# Rattus norvegicus Ecm2 Extracellular matrix protein 2

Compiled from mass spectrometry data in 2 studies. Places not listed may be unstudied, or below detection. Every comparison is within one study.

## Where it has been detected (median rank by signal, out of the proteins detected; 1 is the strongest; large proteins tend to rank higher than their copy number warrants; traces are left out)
• biotube graft: rank 890 of 1600 (1 study)

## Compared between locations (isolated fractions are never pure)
• defect callus with scaffold vs contralateral bone, non-diabetic rats, 21 days [femoral bone tissue of rats]: 1.7x lower (n=4)
• defect callus with scaffold vs contralateral bone, diabetic rats, 21 days [femoral bone tissue of rats]: 1.4x lower (n=4)